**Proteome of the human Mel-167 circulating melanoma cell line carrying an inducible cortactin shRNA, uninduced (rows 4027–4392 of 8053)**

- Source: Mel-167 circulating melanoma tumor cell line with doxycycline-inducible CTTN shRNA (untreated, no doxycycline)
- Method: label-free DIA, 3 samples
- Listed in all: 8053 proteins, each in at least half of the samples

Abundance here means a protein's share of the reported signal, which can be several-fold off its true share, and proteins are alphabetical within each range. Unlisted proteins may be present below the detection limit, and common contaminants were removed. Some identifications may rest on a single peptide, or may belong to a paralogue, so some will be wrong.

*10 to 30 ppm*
ABCB8 [Q9NUT2]; ABCC3/ABCC1 [O15438]; ABCC5 [O15440]; ABHD11 [Q8NFV4]; ACBD6 [Q9BR61]; ACOT1 [Q86TX2]; ACTMAP [Q5BKX5]; ADA [P00813].
ADAM15 [Q13444]; ADAT1 [Q9BUB4]; AFDN [P55196]; AGPAT2 [O15120]; AGRN [O00468]; AKAP8L [Q9ULX6]; ALDH5A1 [P51649]; ALG1 [Q9BT22].
ALG12 [Q9BV10]; AMDHD2 [Q9Y303]; ANKRD40 [Q6AI12]; ANKRD50 [Q9ULJ7]; ANKZF1 [Q9H8Y5]; ANLN [Q9NQW6]; AP4E1 [Q9UPM8]; ARAF [P10398].
ARHGAP21 [Q5T5U3]; ARHGEF12 [Q9NZN5]; ARL6 [Q9H0F7]; ARL6IP1 [Q15041]; ARNT [P27540]; ASB6 [Q9NWX5]; ATG9A [Q7Z3C6]; ATP13A3 [Q9H7F0].
ATP6V1D [Q9Y5K8]; BACC1 [Q8IXM2]; BAK1 [Q16611]; BCHE [P06276]; BCL10 [O95999]; BIRC2 [Q13490]; BLTP2 [Q14667]; BPGM [P07738].
BPNT2 [Q9NX62]; BROX [Q5VW32]; BSDC1 [Q9NW68]; BST2 [Q10589]; BTAF1 [O14981]; C17orf75 [Q9HAS0]; CACTIN [Q8WUQ7]; CADPS [Q9ULU8].
CAMK2G [Q13555]; CARHSP1 [Q9Y2V2]; CASK [O14936]; CBFB [Q13951]; CCDC137 [Q6PK04]; CCDC93 [Q567U6]; CCNE1 [P24864]; CD276 [Q5ZPR3].
CDC20 [Q12834]; CDC42BPB [Q9Y5S2]; CELF2/CELF1 [O95319]; CHAF1B [Q13112]; CHD2 [O14647]; CIAO3 [Q9H6Q4]; CISD1 [Q9NZ45]; CKS2 [P33552].
CLK1 [P49759]; CMBL [Q96DG6]; COA7 [Q96BR5]; COMMD10 [Q9Y6G5]; COMMD9 [Q9P000]; COPS7A [Q9UBW8]; CRTC2 [Q53ET0]; CSNK1E [P49674].
CTDNEP1 [O95476]; CTDP1 [Q9Y5B0]; CTU1 [Q7Z7A3]; CWC22 [Q9HCG8]; CYTH3 [O43739]; DCP2 [Q8IU60]; DEGS1 [O15121]; DFFA [O00273].
DGCR8 [Q8WYQ5]; DHTKD1 [Q96HY7]; DIPK1A [Q5T7M9]; DIPK2A [Q8NDZ4]; DNAJC17 [Q9NVM6]; EDEM2 [Q9BV94]; EED [O75530]; EFR3A [Q14156].
EHBP1 [Q8NDI1]; EHBP1L1 [Q8N3D4]; EHMT2/EHMT1 [Q96KQ7]; EI24 [O14681]; EIF2AK4 [Q9P2K8]; ELL [P55199]; ELOA3DP [A6NLF2]; ELP2 [Q6IA86].
EMC3 [Q9P0I2]; EMSY [Q7Z589]; ENSA [O43768]; EPN3/EPN1 [Q9H201]; ERCC4 [Q92889]; ETV3 [P41162]; EXO1 [Q9UQ84]; EXOC5 [O00471].
EXOC6B [Q9Y2D4]; EXOC8 [Q8IYI6]; EXOSC5 [Q9NQT4]; FBXO22 [Q8NEZ5]; FGD4 [Q96M96]; FHL2 [Q14192]; FKBP7 [Q9Y680]; FNBP4 [Q8N3X1].
FOXJ3 [Q9UPW0]; FPGT [O14772]; FSAF1 [Q8NDD1]; GAB2 [Q9UQC2]; GALK2 [Q01415]; GCLC [P48506]; GDAP2 [Q9NXN4]; GFPT2/GFPT1 [O94808].
GNAO1 [P09471]; GNAQ [P50148]; GNPAT [O15228]; GOLGA5 [Q8TBA6]; GOLGA7 [Q7Z5G4]; GPN3 [Q9UHW5]; GRB2 [P62993]; GSKIP [Q9P0R6].
GSTM4 [Q03013]; GTF2B [Q00403]; GTF2H4 [Q92759]; HAUS3 [Q68CZ6]; HAUS6 [Q7Z4H7]; HELLS [Q9NRZ9]; HERVK_113/ERVK-25/ERVK-11/… [P63132]; HIBCH [Q6NVY1].
HNRNPH2 [P55795]; HOMER2 [Q9NSB8]; HPCAL1/NCALD [P37235]; HSDL1 [Q3SXM5]; IBA57 [Q5T440]; IBTK [Q9P2D0]; IFIT5 [Q13325]; IFT81 [Q8WYA0].
ING4 [Q9UNL4]; INPP4A [Q96PE3]; INPP4B [O15327]; INTS2 [Q9H0H0]; INTS4 [Q96HW7]; INTS6L/INTS6 [Q5JSJ4]; JMJD6 [Q6NYC1]; KAT5 [Q92993].
KAT8 [Q9H7Z6]; KDELR3 [O43731]; KDM5C [P41229]; KIF13A [Q9H1H9]; KIF9/STARD9 [Q9HAQ2]; KMT2B [Q9UMN6]; LAMB2 [P55268]; LETMD1 [Q6P1Q0].
LIG4 [P49917]; LMF1 [Q96S06]; LRATD2 [Q96KN1]; LRCH3 [Q96II8]; LRRC28 [Q86X40]; LRWD1 [Q9UFC0]; LSM8 [O95777]; LUM [P51884].
LZIC [Q8WZA0]; LZTS1 [Q9Y250]; MACO1 [Q8N5G2]; MAN2C1 [Q9NTJ4]; MAP7D2 [Q96T17]; MAP7D3 [Q8IWC1]; MAPDA [Q6DHV7]; MED13 [Q9UHV7].
MED4 [Q9NPJ6]; MEMO1 [Q9Y316]; MGAT1 [P26572]; MIF4GD [A9UHW6]; MINDY1 [Q8N5J2]; MLLT1 [Q03111]; MPHOSPH8 [Q99549]; MRPL13 [Q9BYD1].
MRPL3 [P09001]; MTPAP [Q9NVV4]; MTRR [Q9UBK8]; MYCBP2 [O75592]; NAA38 [Q9BRA0]; NADK2 [Q4G0N4]; NAGA [P17050]; NAGLU [P54802].
NCBP3 [Q53F19]; NEO1 [Q92859]; NF2 [P35240]; NFATC2IP [Q8NCF5]; NIPSNAP2 [O75323]; NISCH [Q9Y2I1]; NMI [Q13287]; NOTCH4 [Q99466].
NR1H2 [P55055]; NR2C2AP [Q86WQ0]; NRM [Q8IXM6]; NSMCE1 [Q8WV22]; NSMCE2 [Q96MF7]; NUBP2 [Q9Y5Y2]; NUDT1 [P36639]; NUDT4B [A0A024RBG1].
OBSL1 [O75147]; OCIAD2 [Q56VL3]; ODR4 [Q5SWX8]; ORC2 [Q13416]; ORC3 [Q9UBD5]; OSGEPL1 [Q9H4B0]; PALLD [Q8WX93]; PALM [O75781].
PALS1 [Q8N3R9]; PARK7 [Q99497]; PARP4 [Q9UKK3]; PARVB/PARVA [Q9HBI1]; PEX5 [P50542]; PFKFB3 [Q16875]; PHF8 [Q9UPP1]; PHLDB1 [Q86UU1].
PI15 [O43692]; PIP4K2B [P78356]; PKD2 [Q13563]; PKN1 [Q16512]; PLK1 [P53350]; PLP2 [Q04941]; PMF1 [Q6P1K2]; PMS2 [P54278].
POFUT2 [Q9Y2G5]; POGLUT2 [Q6UW63]; POLR3E [Q9NVU0]; POP7 [O75817]; PPIL2 [Q13356]; PPP1R2 [P41236]; PPP1R3D [O95685]; PPP2R5E [Q16537].
PPP6R2 [O75170]; PRAME [P78395]; PTER [Q96BW5]; PTPN23 [Q9H3S7]; QRICH1 [Q2TAL8]; RAB23 [Q9ULC3]; RAB4B [P61018]; RAD1 [O60671].
RALGAPA1 [Q6GYQ0]; RANBP9 [Q96S59]; RARS2 [Q5T160]; RBCK1 [Q9BYM8]; RBM15B [Q8NDT2]; RBM45 [Q8IUH3]; REEP4 [Q9H6H4]; REPS1 [Q96D71].
REXO4 [Q9GZR2]; RHPN2 [Q8IUC4]; RILPL1 [Q5EBL4]; RNGTT [O60942]; ROMO1 [P60602]; RPP38 [P78345]; RPS6KC1 [Q96S38]; RRAGA [Q7L523].
RRM2/RRM2B [P31350]; RTCA [O00442]; RXRA/RXRG [P19793]; RXRB [P28702]; SBF1 [O95248]; SCAF8 [Q9UPN6]; SDHAF3 [Q9NRP4]; SEC11A [P67812].
SEC61G [P60059]; SENP2 [Q9HC62]; SETDB1 [Q15047]; SF3B4 [Q15427]; SGCE [O43556]; SIPA1L2 [Q9P2F8]; SLC15A4 [Q8N697]; SLC1A3 [P43003].
SLC25A17 [O43808]; SLC30A7 [Q8NEW0]; SLC35E1 [Q96K37]; SLC39A10 [Q9ULF5]; SLC4A7 [Q9Y6M7]; SLC7A8 [Q9UHI5]; SMG6 [Q86US8]; SMN1 [Q16637].
SNRNP27 [Q8WVK2]; SNTB1 [Q13884]; SNX8 [Q9Y5X2]; SPECC1L [Q69YQ0]; SPIN1 [Q9Y657]; ST3GAL5 [Q9UNP4]; ST6GAL1 [P15907]; STAT5B [P51692].
STIM2 [Q9P246]; STX3 [Q13277]; TACC3 [Q9Y6A5]; TAF7 [Q15545]; TAOK2 [Q9UL54]; TAPBP [O15533]; TARBP1 [Q13395]; TBC1D7 [Q9P0N9].
TBCEL [Q5QJ74]; TBK1 [Q9UHD2]; TCF12 [Q99081]; THEM6 [Q8WUY1]; TIMM10B [Q9Y5J6]; TJP2 [Q9UDY2]; TK2 [O00142]; TLK1 [Q9UKI8].
TM7SF2 [O76062]; TM9SF4 [Q92544]; TMEM160 [Q9NX00]; TMOD2 [Q9NZR1]; TNIK [Q9UKE5]; TNRC6B [Q9UPQ9]; TNS3 [Q68CZ2]; TOR3A [Q9H497].
TPM4 [P67936]; TRAF2 [Q12933]; TRIM33 [Q9UPN9]; TRIM56 [Q9BRZ2]; TRIP11 [Q15643]; TRIP4 [Q15650]; TRUB2 [O95900]; TSC22D2 [O75157].
TTC17 [Q96AE7]; TTC27 [Q6P3X3]; TUT7 [Q5VYS8]; UBE2V2 [Q15819]; UBXN4 [Q92575]; UGCG [Q16739]; UGGT2 [Q9NYU1]; UQCC5 [Q8WVI0].
USP13 [Q92995]; USP22 [Q9UPT9]; USP34 [Q70CQ2]; VEZF1 [Q14119]; VPS13B [Q7Z7G8]; VPS36 [Q86VN1]; VPS37A [Q8NEZ2]; VPS39 [Q96JC1].
VPS50 [Q96JG6]; VPS8 [Q8N3P4]; VRK3 [Q8IV63]; WAPL [Q7Z5K2]; WASH3P/WASH2P [C4AMC7]; WBP4 [O75554]; WDR44 [Q5JSH3]; WDR54 [Q9H977].
WRAP73 [Q9P2S5]; YEATS2 [Q9ULM3]; YEATS4 [O95619]; ZBTB34 [Q8NCN2]; ZFPL1 [O95159]; ZGPAT [Q8N5A5]; ZNF281 [Q9Y2X9]; ZNF326 [Q5BKZ1].
ZNF385A [Q96PM9]; ZNF462 [Q96JM2]; ZNF532 [Q9HCE3]; ZNF627 [Q7L945]; ZNF629 [Q9UEG4]; ZNF804B/GPATCH8 [A4D1E1].